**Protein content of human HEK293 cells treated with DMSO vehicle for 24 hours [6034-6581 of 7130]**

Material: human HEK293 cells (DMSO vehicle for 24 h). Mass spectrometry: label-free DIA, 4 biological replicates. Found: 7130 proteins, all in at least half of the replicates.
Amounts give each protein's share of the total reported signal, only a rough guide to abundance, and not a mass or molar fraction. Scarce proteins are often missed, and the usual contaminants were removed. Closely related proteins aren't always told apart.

gene,name,share (ppm)
ENTPD6,Ectonucleoside triphosphate diphosphohydrolase 6,10
CD40,Tumor necrosis factor receptor superfamily member 5,10
ANKRD27,Ankyrin repeat domain-containing protein 27,10
FBXO17,F-box only protein 17,10
SUMF1,Formylglycine-generating enzyme,10
BCL2L2,Bcl-2-like protein 2,10
TPRG1L,Tumor protein p63-regulated gene 1-like protein,10
KLHL22,Kelch-like protein 22,10
SDK2,Protein sidekick-2,10
TTPAL,Alpha-tocopherol transfer protein-like,10
RFWD3,E3 ubiquitin-protein ligase RFWD3,10
IQSEC1,IQ motif and SEC7 domain-containing protein 1,10
BRPF3,Bromodomain and PHD finger-containing protein 3,10
POMT1,Protein O-mannosyl-transferase 1,10
IFT52,Intraflagellar transport protein 52 homolog,10
SYT1,Synaptotagmin-1,10
GGACT,Gamma-glutamylaminecyclotransferase,10
WDR47,WD repeat-containing protein 47,10
VPS37B,Vacuolar protein sorting-associated protein 37B,10
SPOP,Speckle-type POZ protein,10
SLC25A30,Kidney mitochondrial carrier protein 1,10
CIAO2A,Cytosolic iron-sulfur assembly component 2A,10
ACTR3B,Actin-related protein 3B,10
RAB27A/RAB27B,Ras-related protein Rab-27A,10
FRMD8,FERM domain-containing protein 8,10
PI4K2B,Phosphatidylinositol 4-kinase type 2-beta,10
ABL1,Tyrosine-protein kinase ABL1,10
STIM2,Stromal interaction molecule 2,10
SYNE1,Nesprin-1,10
NR2C1,Nuclear receptor subfamily 2 group C member 1,10
WDR59,GATOR2 complex protein WDR59,10
CUTA,Protein CutA,10
CENPA,Histone H3-like centromeric protein A,10
ZHX3,Zinc fingers and homeoboxes protein 3,10
GYS1,"Glycogen [starch] synthase, muscle",10
SCNM1,Sodium channel modifier 1,10
SETX,Probable helicase senataxin,10
FAM83D,Protein FAM83D,10
ANKRD13A,Ankyrin repeat domain-containing protein 13A,10
BBS4,BBSome complex member BBS4,10
MTX3,Metaxin-3,10
ZNF316,Zinc finger protein 316,10
IMMP2L,Mitochondrial inner membrane protease subunit 2,10
SELENOS,Selenoprotein S,10
SNTA1,Alpha-1-syntrophin,10
ZDHHC17,Palmitoyltransferase ZDHHC17,10
ATP5PF,"ATP synthase peripheral stalk subunit F6, mitochondrial",10
AMD1,S-adenosylmethionine decarboxylase proenzyme,10
PTP4A1,Protein tyrosine phosphatase type IVA 1,10
RAB3B,Ras-related protein Rab-3B,10
ALS2,Alsin,10
IFT172,Intraflagellar transport protein 172 homolog,10
SH3KBP1,SH3 domain-containing kinase-binding protein 1,10
ZFHX4/ZFHX3,Zinc finger homeobox protein 4,10
PRELID1,"PRELI domain-containing protein 1, mitochondrial",10
TOMM40L,Mitochondrial import receptor subunit TOM40B,10
ABRAXAS1,BRCA1-A complex subunit Abraxas 1,10
MTFR1,Mitochondrial fission regulator 1,10
RNASEH1,Ribonuclease H1,10
MYC,Myc proto-oncogene protein,10
KLHL9/KLHL13,Kelch-like protein 9,10
MRS2,"Magnesium transporter MRS2 homolog, mitochondrial",10
CKAP2L,Cytoskeleton-associated protein 2-like,10
HOXD13,Homeobox protein Hox-D13,9.9
RNF167,E3 ubiquitin-protein ligase RNF167,9.9
HOOK2,Protein Hook homolog 2,9.9
SDF2,Stromal cell-derived factor 2,9.9
PPP3CC,Serine/threonine-protein phosphatase 2B catalytic subunit gamma isoform,9.9
PAFAH2,"Platelet-activating factor acetylhydrolase 2, cytoplasmic",9.9
PAAT,ATPase PAAT,9.9
ERVK-25/HERV-K104/ERVK-19/…,Endogenous retrovirus group K member 25 Pro protein,9.9
TRAF3IP1,TRAF3-interacting protein 1,9.9
POLR2M,DNA-directed RNA polymerase II subunit GRINL1A,9.9
FBXL3,F-box/LRR-repeat protein 3,9.9
PEX7,Peroxisomal targeting signal 2 receptor,9.9
EVI5,Ecotropic viral integration site 5 protein homolog,9.9
FBXO21,F-box only protein 21,9.9
TMEM131,Transmembrane protein 131,9.9
DCAF5,DDB1- and CUL4-associated factor 5,9.9
CNOT6L,CCR4-NOT transcription complex subunit 6-like,9.9
MB21D2,Nucleotidyltransferase MB21D2,9.9
TMEM161B,Transmembrane protein 161B,9.9
TPPP3,Tubulin polymerization-promoting protein family member 3,9.8
HSP90AA4P,Putative heat shock protein HSP 90-alpha A4,9.8
ABAT,"4-aminobutyrate aminotransferase, mitochondrial",9.8
ATP7A,Copper-transporting ATPase 1,9.8
PDE4DIP,Myomegalin,9.8
CDKN2A,Tumor suppressor ARF,9.8
TOMM22,Mitochondrial import receptor subunit TOM22 homolog,9.8
UNC13B/UNC13A,Protein unc-13 homolog B,9.8
RLIM,E3 ubiquitin-protein ligase RLIM,9.8
CDAN1,Codanin-1,9.8
CEMIP2,Cell surface hyaluronidase CEMIP2,9.8
CHN1,N-chimaerin,9.8
ZNF689,Zinc finger protein 689,9.7
LLPH,Protein LLP homolog,9.7
TANC2,Protein TANC2,9.7
FOXJ3,Forkhead box protein J3,9.7
CENPP,Centromere protein P,9.7
ADAM15,Disintegrin and metalloproteinase domain-containing protein 15,9.7
C1GALT1C1,C1GALT1-specific chaperone 1,9.7
TBC1D22B,TBC1 domain family member 22B,9.7
TBC1D22A,TBC1 domain family member 22A,9.7
FARP1,"FERM, ARHGEF and pleckstrin domain-containing protein 1",9.7
AFG1L,AFG1-like ATPase,9.7
ITFG2,KICSTOR complex protein ITFG2,9.7
MCC,Colorectal mutant cancer protein,9.7
SMUG1,Single-strand selective monofunctional uracil DNA glycosylase,9.7
FAM204A,Protein FAM204A,9.6
IGSF3,Immunoglobulin superfamily member 3,9.6
SAV1,Protein salvador homolog 1,9.6
LTO1,Protein LTO1 homolog,9.6
OTULINL,Inactive ubiquitin thioesterase OTULINL,9.6
PITX2/PITX3/PITX1,Pituitary homeobox 2,9.6
KIF20B,Kinesin-like protein KIF20B,9.6
INTS15,Integrator complex subunit 15,9.5
SH3D19,SH3 domain-containing protein 19,9.5
GABARAPL1,Gamma-aminobutyric acid receptor-associated protein-like 1,9.5
CLEC16A,Protein CLEC16A,9.5
BRIP1,Fanconi anemia group J protein,9.5
TMOD1,Tropomodulin-1,9.5
ANXA3,Annexin A3,9.5
TBC1D14/TBC1D12,TBC1 domain family member 14,9.5
LGALS1,Galectin-1,9.5
ACD,Adrenocortical dysplasia protein homolog,9.5
CACTIN,Splicing factor Cactin,9.5
SCAI,Protein SCAI,9.5
KCT2,Keratinocyte-associated transmembrane protein 2,9.5
TMEM68,DGAT1/2-independent enzyme synthesizing storage lipids,9.5
PPP1R13B,Apoptosis-stimulating of p53 protein 1,9.5
MFSD3,Major facilitator superfamily domain-containing protein 3,9.5
DNMT3B,DNA (cytosine-5)-methyltransferase 3B,9.5
GPBP1L1,Vasculin-like protein 1,9.4
LRCH2,Leucine-rich repeat and calponin homology domain-containing protein 2,9.4
CMIP,C-Maf-inducing protein,9.4
TRIM41,E3 ubiquitin-protein ligase TRIM41,9.4
CPLX1,Complexin-1,9.4
ZEB2,Zinc finger E-box-binding homeobox 2,9.4
ASAP1,"Arf-GAP with SH3 domain, ANK repeat and PH domain-containing protein 1",9.4
NEURL4,Neuralized-like protein 4,9.4
UVRAG,UV radiation resistance-associated gene protein,9.4
TM7SF3,Transmembrane 7 superfamily member 3,9.4
IRAK4,Interleukin-1 receptor-associated kinase 4,9.4
WDR37,WD repeat-containing protein 37,9.4
PYGO2,Pygopus homolog 2,9.4
MFSD4B,Sodium-dependent glucose transporter 1,9.4
MFSD8,Major facilitator superfamily domain-containing protein 8,9.4
EFR3A,Protein EFR3 homolog A,9.3
MACO1,Macoilin,9.3
MCM8,DNA helicase MCM8,9.3
PPP1R13L,RelA-associated inhibitor,9.3
HOXA13,Homeobox protein Hox-A13,9.3
LMO7,LIM domain only protein 7,9.3
ATP7B,Copper-transporting ATPase 2,9.3
TRPC4AP,Short transient receptor potential channel 4-associated protein,9.3
SERINC3,Serine incorporator 3,9.3
KHK,Ketohexokinase,9.3
WNK3,Serine/threonine-protein kinase WNK3,9.3
PRMT9,Protein arginine N-methyltransferase 9,9.2
MND1,Meiotic nuclear division protein 1 homolog,9.2
SNX29,Sorting nexin-29,9.2
FOXO3,Forkhead box protein O3,9.2
ANGEL1,Protein angel homolog 1,9.2
R3HCC1L,Coiled-coil domain-containing protein R3HCC1L,9.2
KATNAL1,Katanin p60 ATPase-containing subunit A-like 1,9.2
TMBIM6,Bax inhibitor 1,9.2
CAMSAP1,Calmodulin-regulated spectrin-associated protein 1,9.2
KIDINS220,Kinase D-interacting substrate of 220 kDa,9.2
DENND4A,C-myc promoter-binding protein,9.2
SMCR8,Guanine nucleotide exchange protein SMCR8,9.2
ZSWIM8,Zinc finger SWIM domain-containing protein 8,9.2
ZNF362,Zinc finger protein 362,9.2
RCL1,RNA 3'-terminal phosphate cyclase-like protein,9.2
ABLIM1,Actin-binding LIM protein 1,9.1
WDCP,WD repeat and coiled-coil-containing protein,9.1
ARHGEF11,Rho guanine nucleotide exchange factor 11,9.1
EME1,Structure-specific endonuclease subunit EME1,9.1
BCL2L12,Bcl-2-like protein 12,9.1
PRR11,Proline-rich protein 11,9.1
HERPUD1,Homocysteine-responsive endoplasmic reticulum-resident ubiquitin-like domain member 1 protein,9.1
POLL,DNA polymerase lambda,9.1
GTF2H1,General transcription factor IIH subunit 1,9.1
IFT88,Intraflagellar transport protein 88 homolog,9.1
RP9,Retinitis pigmentosa 9 protein,9.1
MKS1,Tectonic-like complex member MKS1,9.1
ITM2B,Integral membrane protein 2B,9.1
UEVLD,Ubiquitin-conjugating enzyme E2 variant 3,9.1
ZNF592,Zinc finger protein 592,9
RCE1,CAAX prenyl protease 2,9
ACBD5,Acyl-CoA-binding domain-containing protein 5,9
DDX11,ATP-dependent DNA helicase DDX11,9
IFT80,Intraflagellar transport protein 80 homolog,9
TRIM2,Tripartite motif-containing protein 2,9
NDOR1,NADPH-dependent diflavin oxidoreductase 1,9
PTDSS1,Phosphatidylserine synthase 1,9
ABCB6,ATP-binding cassette sub-family B member 6,9
TMOD2,Tropomodulin-2,9
CDT1,DNA replication factor Cdt1,9
NBR1,Next to BRCA1 gene 1 protein,9
TAPT1,Transmembrane anterior posterior transformation protein 1 homolog,9
ADAT1,tRNA-specific adenosine deaminase 1,9
HOMER2,Homer protein homolog 2,9
ANKRD50,Ankyrin repeat domain-containing protein 50,8.9
KCTD2,BTB/POZ domain-containing protein KCTD2,8.9
RETREG2,Reticulophagy regulator 2,8.9
CEP112,Centrosomal protein of 112 kDa,8.9
EPHX2,Bifunctional epoxide hydrolase 2,8.9
DSC2,Desmocollin-2,8.9
RERE,Arginine-glutamic acid dipeptide repeats protein,8.9
CCDC127,Coiled-coil domain-containing protein 127,8.9
SIVA1,Apoptosis regulatory protein Siva,8.9
TEPSIN,AP-4 complex accessory subunit Tepsin,8.9
SLC6A8,Sodium- and chloride-dependent creatine transporter 1,8.9
TNS2/TNS1/TNS3,Tensin-2,8.9
SLC11A2,Natural resistance-associated macrophage protein 2,8.9
GLB1L2,Beta-galactosidase-1-like protein 2,8.9
DGKH,Diacylglycerol kinase eta,8.8
PLEKHG3,Pleckstrin homology domain-containing family G member 3,8.8
KLF5,Krueppel-like factor 5,8.8
POLR2J,DNA-directed RNA polymerase II subunit RPB11-a,8.8
METTL8,"tRNA N(3)-cytidine methyltransferase METTL8, mitochondrial",8.8
TIMM8B,Mitochondrial import inner membrane translocase subunit Tim8 B,8.8
PRR14,Proline-rich protein 14,8.8
SPICE1,Spindle and centriole-associated protein 1,8.8
TERF1,Telomeric repeat-binding factor 1,8.8
TTC14,Tetratricopeptide repeat protein 14,8.8
SLC16A2,Monocarboxylate transporter 8,8.8
MLLT3,Protein AF-9,8.8
RBPMS2,RNA-binding protein with multiple splicing 2,8.8
RALGAPA2,Ral GTPase-activating protein subunit alpha-2,8.8
MLX,Max-like protein X,8.8
AATF,Protein AATF,8.8
DIS3L,DIS3-like exonuclease 1,8.8
FBXL8,F-box/LRR-repeat protein 8,8.8
VEZT,Vezatin,8.8
DAPK3,Death-associated protein kinase 3,8.8
ZNF324,Zinc finger protein 324A,8.7
AKAP10,"A-kinase anchor protein 10, mitochondrial",8.7
TDG,G/T mismatch-specific thymine DNA glycosylase,8.7
PPP1R18,Phostensin,8.7
HEATR5A,HEAT repeat-containing protein 5A,8.7
WDFY3,WD repeat and FYVE domain-containing protein 3,8.7
ATL1,Atlastin-1,8.7
SLC46A1,Proton-coupled folate transporter,8.7
LARP6,La-related protein 6,8.7
DGKA,Diacylglycerol kinase alpha,8.7
BNIP2,BCL2/adenovirus E1B 19 kDa protein-interacting protein 2,8.7
DOLK,Dolichol kinase,8.7
SIK2,Serine/threonine-protein kinase SIK2,8.7
MPDZ,Multiple PDZ domain protein,8.6
CELF2,CUGBP Elav-like family member 2,8.6
FAM219A,Protein FAM219A,8.6
CES3,Carboxylesterase 3,8.6
MEIS1/MEIS2/MEIS3P1/…,Homeobox protein Meis1,8.6
UBXN8,UBX domain-containing protein 8,8.6
CNNM1/CNNM2,Metal transporter CNNM1,8.6
SPA17,Sperm surface protein Sp17,8.6
MRPL32,Large ribosomal subunit protein bL32m,8.6
LRCH1,Leucine-rich repeat and calponin homology domain-containing protein 1,8.6
PDE3B,"cGMP-inhibited 3',5'-cyclic phosphodiesterase 3B",8.6
RBM23,Probable RNA-binding protein 23,8.6
PRXL2B,Prostamide/prostaglandin F synthase,8.6
GID8,Glucose-induced degradation protein 8 homolog,8.6
ATF4,Cyclic AMP-dependent transcription factor ATF-4,8.6
ANKRD49,Ankyrin repeat domain-containing protein 49,8.5
TRPS1,Zinc finger transcription factor Trps1,8.5
ERLEC1,Endoplasmic reticulum lectin 1,8.5
PROCR,Endothelial protein C receptor,8.5
SIN3B,Paired amphipathic helix protein Sin3b,8.5
MBD2,Methyl-CpG-binding domain protein 2,8.5
REXO1,RNA exonuclease 1 homolog,8.5
C2orf69,Mitochondrial protein C2orf69,8.5
TENT2,Poly(A) RNA polymerase GLD2,8.5
FLOT2,Flotillin-2,8.5
ZNF574,Zinc finger protein 574,8.5
TAPBP,Tapasin,8.5
FCF1,rRNA-processing protein FCF1 homolog,8.5
PEDS1,Plasmanylethanolamine desaturase 1,8.5
NQO1,NAD(P)H dehydrogenase [quinone] 1,8.5
NLRX1,NLR family member X1,8.5
NRP2,Neuropilin-2,8.5
SHROOM1,Protein Shroom1,8.5
KRT19/KRT17,"Keratin, type I cytoskeletal 19",8.4
CLK4/CLK1,Dual specificity protein kinase CLK4,8.4
TIFA,TRAF-interacting protein with FHA domain-containing protein A,8.4
POLR2I,DNA-directed RNA polymerase II subunit RPB9,8.4
NID1,Nidogen-1,8.4
UBN2,Ubinuclein-2,8.4
NCOA3,Nuclear receptor coactivator 3,8.4
ZBTB11,Zinc finger and BTB domain-containing protein 11,8.4
RAD54L,DNA repair and recombination protein RAD54-like,8.4
NOMO3/NOMO2,BOS complex subunit NOMO3,8.4
CYB5D2,Neuferricin,8.4
ZNF771,Zinc finger protein 771,8.4
RASSF4/RASSF2,Ras association domain-containing protein 4,8.4
MFSD5,Molybdate-anion transporter,8.3
CACHD1,VWFA and cache domain-containing protein 1,8.3
GJA1,Gap junction alpha-1 protein,8.3
TTC7B,Tetratricopeptide repeat protein 7B,8.3
TTC8,Tetratricopeptide repeat protein 8,8.3
ZNG1F/ZNG1A/ZNG1C/…,Zinc-regulated GTPase metalloprotein activator 1F,8.3
KLC3,Kinesin light chain 3,8.3
SHQ1,Protein SHQ1 homolog,8.3
SLC20A2,Sodium-dependent phosphate transporter 2,8.3
ANKRD11,Ankyrin repeat domain-containing protein 11,8.3
PATJ,InaD-like protein,8.2
C2CD2L,Phospholipid transfer protein C2CD2L,8.2
TFPT,TCF3 fusion partner,8.2
RRAS,Ras-related protein R-Ras,8.2
ELMO1,Engulfment and cell motility protein 1,8.2
ZKSCAN1,Zinc finger protein with KRAB and SCAN domains 1,8.2
LRRC1,Leucine-rich repeat-containing protein 1,8.2
PTOV1,Prostate tumor-overexpressed gene 1 protein,8.2
SIK3,Serine/threonine-protein kinase SIK3,8.2
AP1AR,AP-1 complex-associated regulatory protein,8.2
GFOD1,Glucose-fructose oxidoreductase domain-containing protein 1,8.2
CDS1,Phosphatidate cytidylyltransferase 1,8.2
AP4E1,AP-4 complex subunit epsilon-1,8.2
ZDHHC3,Palmitoyltransferase ZDHHC3,8.2
ATRN,Attractin,8.2
EPHA7,Ephrin type-A receptor 7,8.2
EPB41L1,Band 4.1-like protein 1,8.2
MTSS2,Protein MTSS 2,8.2
PTEN,"Phosphatidylinositol 3,4,5-trisphosphate 3-phosphatase and dual-specificity protein phosphatase PTEN",8.2
MTFR2,Mitochondrial fission regulator 2,8.2
CMC4,Cx9C motif-containing protein 4,8.2
ZNF385A,Zinc finger protein 385A,8.1
RAI1,Retinoic acid-induced protein 1,8.1
PPM1L,Protein phosphatase 1L,8.1
RFLNB,Refilin-B,8.1
ANKRD40,Ankyrin repeat domain-containing protein 40,8.1
TMEM168,Transmembrane protein 168,8.1
PRKAG2,5'-AMP-activated protein kinase subunit gamma-2,8.1
METTL21A,Protein N-lysine methyltransferase METTL21A,8.1
PEAK1,Inactive tyrosine-protein kinase PEAK1,8.1
DAB2,Disabled homolog 2,8.1
SORL1,Sortilin-related receptor,8
TECPR2,Tectonin beta-propeller repeat-containing protein 2,8
COL14A1,Collagen alpha-1(XIV) chain,8
AMOTL1,Angiomotin-like protein 1,8
KMT2C,Histone-lysine N-methyltransferase 2C,8
APPBP2,Amyloid protein-binding protein 2,8
SELENOF,Selenoprotein F,8
NFKBIL1,NF-kappa-B inhibitor-like protein 1,8
ONECUT3/ONECUT2/ONECUT1,One cut domain family member 3,8
HASPIN,Serine/threonine-protein kinase haspin,8
MYBL2,Myb-related protein B,8
ENOSF1,Mitochondrial enolase superfamily member 1,8
RNF187,E3 ubiquitin-protein ligase RNF187,8
CENPQ,Centromere protein Q,8
DENND1A,DENN domain-containing protein 1A,8
IFT57,Intraflagellar transport protein 57 homolog,8
SV2A,Synaptic vesicle glycoprotein 2A,8
HABP4,Intracellular hyaluronan-binding protein 4,8
PHLPP1,PH domain leucine-rich repeat-containing protein phosphatase 1,8
BCAM,Basal cell adhesion molecule,8
KIF13B,Kinesin-like protein KIF13B,8
GPATCH2,G patch domain-containing protein 2,8
POLK,DNA polymerase kappa,8
KCTD17,BTB/POZ domain-containing protein KCTD17,7.9
COQ4,"Ubiquinone biosynthesis protein COQ4 homolog, mitochondrial",7.9
FAAP100,Fanconi anemia core complex-associated protein 100,7.9
BTRC,F-box/WD repeat-containing protein 1A,7.9
MYO5A,Unconventional myosin-Va,7.9
GPC1,Glypican-1,7.9
RBM19,Probable RNA-binding protein 19,7.9
ANKRD16,Ankyrin repeat domain-containing protein 16,7.9
SUPT20H,Transcription factor SPT20 homolog,7.9
PANK1,Pantothenate kinase 1,7.9
NEB,Nebulin,7.9
PIGW,Glucosaminyl-phosphatidylinositol-acyltransferase PIGW,7.9
HDHD2,Haloacid dehalogenase-like hydrolase domain-containing protein 2,7.9
MOSPD1,Motile sperm domain-containing protein 1,7.9
CINP,Cyclin-dependent kinase 2-interacting protein,7.9
RNF13,E3 ubiquitin-protein ligase RNF13,7.9
MIB1,E3 ubiquitin-protein ligase MIB1,7.9
DNMT3A,DNA (cytosine-5)-methyltransferase 3A,7.9
STX2,Syntaxin-2,7.9
FUT8,"Alpha-(1,6)-fucosyltransferase",7.8
CDC37L1,Hsp90 co-chaperone Cdc37-like 1,7.8
NAPRT,Nicotinate phosphoribosyltransferase,7.8
CBX6,Chromobox protein homolog 6,7.8
SIAE,Sialate O-acetylesterase,7.8
FSTL1,Follistatin-related protein 1,7.8
INSR,Insulin receptor,7.8
TSC1,Hamartin,7.8
FHIP1B,FHF complex subunit HOOK-interacting protein 1B,7.8
RNF213,E3 ubiquitin-protein ligase RNF213,7.8
MAP4K3,Mitogen-activated protein kinase kinase kinase kinase 3,7.8
DYNLT3,Dynein light chain Tctex-type 3,7.8
PRKG1,cGMP-dependent protein kinase 1,7.7
CCNL1,Cyclin-L1,7.7
PLEKHF1,Pleckstrin homology domain-containing family F member 1,7.7
AP4M1,AP-4 complex subunit mu-1,7.7
ERCC5,DNA excision repair protein ERCC-5,7.7
TM7SF2,Delta(14)-sterol reductase TM7SF2,7.7
PEX10,Peroxisome biogenesis factor 10,7.7
YY1AP1,YY1-associated protein 1,7.7
DNAJC6,Auxilin,7.7
ZFAND2B,AN1-type zinc finger protein 2B,7.7
GORASP1,Golgi reassembly-stacking protein 1,7.7
MBD1,Methyl-CpG-binding domain protein 1,7.7
ABITRAM,Protein Abitram,7.7
ZNF618,Zinc finger protein 618,7.7
SLC35A1,CMP-sialic acid transporter,7.7
CMTM4,CKLF-like MARVEL transmembrane domain-containing protein 4,7.7
MLF1,Myeloid leukemia factor 1,7.7
EIF4E3,Eukaryotic translation initiation factor 4E type 3,7.7
SLC12A6/SLC12A4,Solute carrier family 12 member 6,7.6
GRAMD1A,Protein Aster-A,7.6
CYTH2/CYTH1,Cytohesin-2,7.6
ZNF507,Zinc finger protein 507,7.6
HSPA2,Heat shock-related 70 kDa protein 2,7.6
PPP1R12C,Protein phosphatase 1 regulatory subunit 12C,7.6
SH3BP4,SH3 domain-binding protein 4,7.6
OPTN,Optineurin,7.6
NGRN,Neugrin,7.6
HOXA11,Homeobox protein Hox-A11,7.6
FABP6,Gastrotropin,7.6
MIER3/MIER2,Mesoderm induction early response protein 3,7.5
PWWP3A,PWWP domain-containing DNA repair factor 3A,7.5
KBTBD7,Kelch repeat and BTB domain-containing protein 7,7.5
HPS1,BLOC-3 complex member HPS1,7.5
USP37,Ubiquitin carboxyl-terminal hydrolase 37,7.5
PARP16,Protein mono-ADP-ribosyltransferase PARP16,7.5
HMGXB4,HMG domain-containing protein 4,7.5
TAX1BP1,Tax1-binding protein 1,7.5
FBXO33,F-box only protein 33,7.5
SNX24,Sorting nexin-24,7.5
MIS18BP1,Mis18-binding protein 1,7.5
SIRPA/SIRPB1,Tyrosine-protein phosphatase non-receptor type substrate 1,7.5
CD58,Lymphocyte function-associated antigen 3,7.5
TRAPPC9,Trafficking protein particle complex subunit 9,7.5
ASTE1,Single-strand DNA endonuclease ASTE1,7.5
DNMBP,Dynamin-binding protein,7.4
MT-ATP8,ATP synthase F(0) complex subunit 8,7.4
EPHA2,Ephrin type-A receptor 2,7.4
MINDY1,Ubiquitin carboxyl-terminal hydrolase MINDY-1,7.4
EYA4,Protein phosphatase EYA4,7.4
FBXO38,F-box only protein 38,7.4
MPHOSPH9,M-phase phosphoprotein 9,7.4
ZNF865,Zinc finger protein 865,7.4
USP32,Ubiquitin carboxyl-terminal hydrolase 32,7.4
ZFX/ZFY,Zinc finger X-chromosomal protein,7.4
SEPTIN4,Septin-4,7.4
SPRTN,DNA-dependent metalloprotease SPRTN,7.4
TNFAIP8,Tumor necrosis factor alpha-induced protein 8,7.4
CADPS2,Calcium-dependent secretion activator 2,7.4
INO80,Chromatin-remodeling ATPase INO80,7.4
ASB3,Ankyrin repeat and SOCS box protein 3,7.4
MAPKAP1,Target of rapamycin complex 2 subunit MAPKAP1,7.4
DHRS3,Short-chain dehydrogenase/reductase 3,7.3
RAB2B,Ras-related protein Rab-2B,7.3
LIPT2,"Octanoyl-[acyl-carrier-protein]:protein N-octanoyltransferase LIPT2, mitochondrial",7.3
ROGDI,Protein rogdi homolog,7.3
TBC1D31,TBC1 domain family member 31,7.3
CHIC2,Cysteine-rich hydrophobic domain-containing protein 2,7.3
CREB5,Cyclic AMP-responsive element-binding protein 5,7.3
ATM,Serine-protein kinase ATM,7.3
FAM193A,Protein FAM193A,7.3
DSTYK,Dual serine/threonine and tyrosine protein kinase,7.3
FAM83H,Protein FAM83H,7.3
PHOSPHO1,Phosphoethanolamine/phosphocholine phosphatase,7.3
ARSB,Arylsulfatase B,7.3
SIPA1L1,Signal-induced proliferation-associated 1-like protein 1,7.3
AFAP1,Actin filament-associated protein 1,7.3
ZBTB48,Zinc finger and BTB domain-containing protein 48,7.3
SLC38A10,Solute carrier family 38 member 10,7.3
DIP2A,Disco-interacting protein 2 homolog A,7.2
IFRD1,Interferon-related developmental regulator 1,7.2
PHLDB1,Pleckstrin homology-like domain family B member 1,7.2
AGGF1,Angiogenic factor with G patch and FHA domains 1,7.2
B3GALNT2,"UDP-GalNAc:beta-1,3-N-acetylgalactosaminyltransferase 2",7.2
TMEM51,Transmembrane protein 51,7.2
N4BP2L2,NEDD4-binding protein 2-like 2,7.2
RAD17,Cell cycle checkpoint protein RAD17,7.2
FAM234A,Protein FAM234A,7.2
AXIN1,Axin-1,7.2
SMYD4,Protein-lysine N-methyltransferase SMYD4,7.2
ACYP2,Acylphosphatase-2,7.2
PRR14L,Protein PRR14L,7.2
FZD7,Frizzled-7,7.2
PIAS3,E3 SUMO-protein ligase PIAS3,7.2
RASA2,Ras GTPase-activating protein 2,7.2
AP1G2,AP-1 complex subunit gamma-like 2,7.2
NEXN,Nexilin,7.2
HEXD,Hexosaminidase D,7.2
PHLDB3,Pleckstrin homology-like domain family B member 3,7.2
UBAP1,Ubiquitin-associated protein 1,7.1
ITM2C,Integral membrane protein 2C,7.1
USP30,Ubiquitin carboxyl-terminal hydrolase 30,7.1
EXT2,Exostosin-2,7.1
TMEM186,Transmembrane protein 186,7.1
ACSL6,Long-chain-fatty-acid--CoA ligase 6,7.1
SCAP,Sterol regulatory element-binding protein cleavage-activating protein,7.1
KAT5,Histone acetyltransferase KAT5,7.1
FAM171A2,Protein FAM171A2,7.1
TMEM245,Transmembrane protein 245,7.1
SYK,Tyrosine-protein kinase SYK,7.1
MIGA2,Mitoguardin 2,7.1
DDB2,DNA damage-binding protein 2,7.1
CDCA2,Cell division cycle-associated protein 2,7.1
ANAPC16,Anaphase-promoting complex subunit 16,7.1
LRRC42,Leucine-rich repeat-containing protein 42,7
CLASRP,CLK4-associating serine/arginine rich protein,7
TCF12,Transcription factor 12,7
ZNF664,Zinc finger protein 664,7
ABCC5,ATP-binding cassette sub-family C member 5,7
FBXO11,F-box only protein 11,7
CHPF2,Chondroitin sulfate glucuronyltransferase,7
MSL3,MSL complex subunit 3,7
FAM241A,Uncharacterized protein FAM241A,7
ESCO1,N-acetyltransferase ESCO1,7
FBXL15,F-box/LRR-repeat protein 15,7
CCDC28A,Coiled-coil domain-containing protein 28A,7
PIP5K1C,Phosphatidylinositol 4-phosphate 5-kinase type-1 gamma,7
WDR35,WD repeat-containing protein 35,7
THUMPD2,U6 snRNA (guanine-N(2))-methyltransferase THUMPD2,6.9
USB1,U6 snRNA phosphodiesterase 1,6.9
CCDC102A,Coiled-coil domain-containing protein 102A,6.9
TCP11L1,T-complex protein 11-like protein 1,6.9
INPP5A,Inositol polyphosphate-5-phosphatase A,6.9
NCBP2AS2,Protein NCBP2AS2,6.9
ZFP1,Zinc finger protein 1 homolog,6.9
ETFRF1,Electron transfer flavoprotein regulatory factor 1,6.9
MCRS1,Microspherule protein 1,6.9
DGLUCY,"D-glutamate cyclase, mitochondrial",6.9
SSH3,Protein phosphatase Slingshot homolog 3,6.9
WWOX,WW domain-containing oxidoreductase,6.9
PRDM10,PR domain zinc finger protein 10,6.9
MYO19,Unconventional myosin-XIX,6.9
WDR25,WD repeat-containing protein 25,6.9
LRFN1,Leucine-rich repeat and fibronectin type III domain-containing protein 1,6.9
HOXA5,Homeobox protein Hox-A5,6.9
TMEM63B,Mechanosensitive cation channel TMEM63B,6.9
LIG4,DNA ligase 4,6.9
STK35,Serine/threonine-protein kinase 35,6.9
KLHDC2,Kelch domain-containing protein 2,6.8
MANEA,"Glycoprotein endo-alpha-1,2-mannosidase",6.8
DGKE,Diacylglycerol kinase epsilon,6.8
ABHD3,Phospholipase ABHD3,6.8
MED22,Mediator of RNA polymerase II transcription subunit 22,6.8
PGS1,"CDP-diacylglycerol--glycerol-3-phosphate 3-phosphatidyltransferase, mitochondrial",6.8
RAPGEF1,Rap guanine nucleotide exchange factor 1,6.8
DEPDC7,DEP domain-containing protein 7,6.8
ABCB1,ATP-dependent translocase ABCB1,6.7
CEP76,Centrosomal protein of 76 kDa,6.7
ADAT2,tRNA-specific adenosine deaminase 2,6.7